**ZMO1732 (Alkyl hydroperoxide reductase C), Zymomonas mobilis**

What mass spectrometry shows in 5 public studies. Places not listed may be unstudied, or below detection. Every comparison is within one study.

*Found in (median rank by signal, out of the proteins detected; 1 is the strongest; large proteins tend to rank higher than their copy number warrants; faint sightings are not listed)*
• cultured cells  rank 140 of 1500 (5 studies, 74 to 310)

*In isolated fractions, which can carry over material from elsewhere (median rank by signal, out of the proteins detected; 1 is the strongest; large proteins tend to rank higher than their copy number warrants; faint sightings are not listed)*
• cultured cells, culture medium  rank 170 of 1200 (1 study)

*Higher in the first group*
• oxygen exposure for 15 min vs anaerobic time zero [Zymomonas mobilis ZM4 cultures in minimal glucose medium]: 2.5x (n=3)
• oxygen exposure for 30 min vs anaerobic time zero [Zymomonas mobilis ZM4 cultures in minimal glucose medium]: 5x (n=3)
• oxygen exposure for 60 min vs anaerobic time zero [Zymomonas mobilis ZM4 cultures in minimal glucose medium]: 6.2x (n=3)
• oxygen exposure for 120 min vs anaerobic time zero [Zymomonas mobilis ZM4 cultures in minimal glucose medium]: 6.9x (n=3)
• cellobiose-adapted growth vs glucose growth [cell pellets of Zymomonas mobilis ZM4 expressing Caulobacter crescentus glycosyl hydrolase GH3]: 2.8x (n=3)
• cellobiose-adapted growth vs glucose growth [extracellular fraction (culture supernatant) of Zymomonas mobilis ZM4 expressing Caulobacter crescentus glycosyl hydrolase GH3]: 1.7x (n=3)
• aerobic vs anaerobic growth, rich medium, growth phase [Zymomonas mobilis ZM4 cells grown in rich medium with glucose]: 6.6x (n=3)
• aerobic vs anaerobic growth, rich medium, stationary phase [Zymomonas mobilis ZM4 cells grown in rich medium with glucose]: 8.6x (n=3)
• 6 h vs first sample during ammonium-limited shift to N2 fixation [anaerobic minimal-medium cultures of Zymomonas mobilis ZM4 grown on glucose]: 1.5x (n=3)
• 25% hydrolysate vs minimal medium [Zymomonas mobilis ZM4 cultures grown anaerobically]: 2.2x (n=3)
• 50% hydrolysate vs minimal medium [Zymomonas mobilis ZM4 cultures grown anaerobically]: 2.3x (n=3)
• 100% hydrolysate vs minimal medium [Zymomonas mobilis ZM4 cultures grown anaerobically]: 2.1x (n=3)
• 0.1 M isobutanol vs untreated minimal medium [Zymomonas mobilis ZM4 cultures grown anaerobically]: 1.6x (n=4)